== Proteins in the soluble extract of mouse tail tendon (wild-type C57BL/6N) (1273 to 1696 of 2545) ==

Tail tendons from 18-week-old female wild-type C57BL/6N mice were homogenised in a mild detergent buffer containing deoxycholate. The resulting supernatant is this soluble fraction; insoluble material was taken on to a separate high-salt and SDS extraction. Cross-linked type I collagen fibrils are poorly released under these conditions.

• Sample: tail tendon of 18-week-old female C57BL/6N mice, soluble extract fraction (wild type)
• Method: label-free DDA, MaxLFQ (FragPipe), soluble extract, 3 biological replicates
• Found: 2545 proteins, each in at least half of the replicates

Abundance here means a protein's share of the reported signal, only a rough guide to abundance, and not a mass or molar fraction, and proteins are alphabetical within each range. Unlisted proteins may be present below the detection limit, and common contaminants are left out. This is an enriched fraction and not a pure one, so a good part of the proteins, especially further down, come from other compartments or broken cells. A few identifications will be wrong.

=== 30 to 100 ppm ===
• Abce1
• Abi1
• Acads
• Acan
• Acbd3
• Acot1
• Acot7
• Acsf2
• Acsl1
• Actn3
• Adpgk
• Aebp1
• Aimp1
• Aimp2
• Ak3
• Akr1b1
• Aldh3b1
• Aldh9a1
• Alox5
• Alox5ap
• Ambp
• Ankrd29
• Ano6
• Anp32b
• Apool
• Appl2
• Arfgap1
• Arfgap3
• Arl5a
• Atic
• Atp1a3
• Atxn2
• B2m
• Bag6
• Bcas1
• Bcat2
• Bzw1
• C1qa
• C1qb
• Cad
• Cald1
• Calhm5
• Capn5
• Caprin1
• Cat
• Cavin2
• Cbr2
• Ccar2
• Ccdc3
• Ccdc47
• Ccs
• Cd36
• Cdc5l
• Cdk5
• Chd4
• Chmp4b
• Chmp6
• Chp1
• Cisd2
• Clip1
• Clptm1l
• Cnn2
• Cnpy2
• Cog7
• Col14a1
• Col18a1
• Cops4
• Cops5
• Cops6
• Cops7a
• Cops8
• Cpne2
• Cpt2
• Cryzl2
• Csde1
• Cse1l
• Csnk2a1
• Csnk2b
• Csrp2
• Cst3
• Cstb
• Cthrc1
• Ctnna1
• Ctnnb1
• Ctsb
• Ctsd
• Ctsk
• Cyb5r1
• Cygb
• Cyp2f2
• Dbi
• Dbt
• Dcakd
• Dctn3
• Ddx17
• Ddx39b
• Ddx6
• Dhodh
• Dnajb4
• Dnm1l
• Dnpep
• Dock7
• Dpysl5
• Dync1i2
• Dync1li2
• Dynlt3
• Ebp
• Ech1
• Eci2
• Edem3
• Eef1a2
• Eef1d
• Egfr
• Eif3m
• Eif4a3
• Eif4e
• Eif4g1
• Emb
• Emc1
• Emc2
• Eno2
• Epb41l3
• Epha2
• Epn1
• Eps15l1
• Erlec1
• Etf1
• Faf2
• FAM120A
• Fam98b
• Fbxo2
• Fcgrt
• Fibin
• Fkbp1a
• Fmo1
• Fmo2
• Fn3krp
• G3bp1
• Gabarapl2
• Galk1
• Gars1
• Gcat
• Gdi1
• Gfpt1
• Gfpt2
• Git1
• Gjc3
• Glipr2
• Glo1
• Glrx3
• Gls
• Glt8d1
• Gmds
• Gmppa
• Gmppb
• Gnao1
• Gng12
• Gpd2
• Gsta4
• Gulp1
• H2ac21
• H2bc21
• Hadh
• Hcfc1
• Hibadh
• Hibch
• Hip1
• Hook3
• Hrg
• Huwe1
• Hyou1
• Iap
• Iars1
• Ide
• Idh3g
• Ighg2c
• Isoc1
• Itga1
• Itgb5
• Itih4
• Kars1
• Kdelr3
• Kif13b
• Klc1
• Kpna3
• Kpna4
• Krt19
• Lama5
• Lars1
• Lcp1
• Ldb3
• Lgals9
• Loxl2
• Lpp
• Lrp1b
• Lrpprc
• Lrrc8a
• Magoh
• Magt1
• Maob
• Mapre3
• Mbl2
• Mcub
• Mcur1
• Mecp2
• Mgll
• Mgst1
• Mical1
• Mmp2
• Mmut
• Mpdu1
• Mtatp8
• Mtco1
• Mtdh
• Mthfd1
• Mtnd5
• Myoz1
• Naca
• Nae1
• Naga
• Nans
• Naxd
• Ncdn
• Ncstn
• Ndrg3
• Ndufa7
• Ndufb3
• Ndufb7
• Ndufb9
• Ndufc2
• Ndufs4
• Ndufs6
• Ndufs8
• Ndufv2
• Nfic
• Nfs1
• Niban2
• Nme3
• Nomo1
• Nop56
• Nop58
• Notch2
• Nr3c1
• Nt5c
• Nup155
• Nup93
• Odr4
• Oplah
• Os9
• Osbp
• Ostc
• Otub1
• P01631 Ig kappa chain V-II region 26-10
• P03987 Ig gamma-3 chain C region
• P3h4
• Pa2g4
• Pacsin2
• Papss2
• Pcca
• Pcdhgc3
• Pdia5
• Pdpr
• Pdxk
• Pfdn2
• Pgam5
• Pgm3
• Phgdh
• Pitrm1
• Plekhf1
• Plp1
• Plscr3
• Pmpca
• Pon1
• Pon3
• Ppa1
• Ppp1ca
• Ppp2cb
• Ppp2r2a
• Preb
• Prex1
• Prkag1
• Prkar2a
• Prpf40a
• Prrx1
• Psmd14
• Psmd8
• Psme1
• Ptges
• Ptges3
• Ptpa
• Purb
• Pvalb
• Pygm
• Qars1
• Rab11fip5
• Rab23
• Rab31
• Rab34
• Rab35
• Rab4b
• Rab9a
• Rad23b
• Ralb
• Raly
• Rbm8a
• Reck
• Rer1
• Rhob
• Rhot1
• Ripor1
• RO60
• Rock2
• Rpl37a
• Rraga
• Rragc
• Rsu1
• Ruvbl1
• Ruvbl2
• S100a11
• Sae1
• Safb
• Samhd1
• Sars1
• Sbspon
• Scp2
• Scrn1
• Scyl1
• Sdc1
• Sdf4
• Sec16a
• Septin10
• Septin6
• Serpinb1a
• Serping1
• Set
• Sf3a3
• Sf3b1
• Sf3b3
• Sfxn1
• Sfxn2
• Sh3bgrl
• Sh3glb1
• Sigmar1
• Slc12a4
• Slc1a5
• Slc25a20
• Slc25a25
• Slc30a7
• Smdt1
• Smu1
• Snrnp70
• Snta1
• Snx18
• Snx3
• Snx5
• Snx6
• Sorbs1
• Sorbs3
• Sord
• Spata7
• Spon2
• Sqor
• Sri
• Srm
• Srpx
• Srsf3
• Srsf6
• Ssb
• Stab1
• Steap3
• Stim1
• Stip1
• Strap
• Strn3
• Stx5
• Stxbp1
• Stxbp3
• Stxbp6
• Sun1
• Suox
• Svil
• Syne1
• Taldo1
• Tbcd
• Tcirg1
• Tfam
• Tgm2
• Thrap3
• Thumpd1
• Timp2
• Tjp1
• Tm9sf3
• Tmed5
• Tmem11
• Tmem119
• Tmem65
• Tmx4
• Tnpo1
• Tns3
• Tollip
• Tomm20
• Tomm40
• Tomm70
• Top2b
• Tprg1l
• Tram1
• Tsg101
• Tubb6
• Tusc3
• Twf2
• Txndc12
• Uba2
• Ube2n
• Ubr4
• Ubtf
• Uchl5
• Ufc1
• Ufl1
• Ugdh
• Vps26b
• Vps33a
• Vti1b
• Xdh
• Zfyve1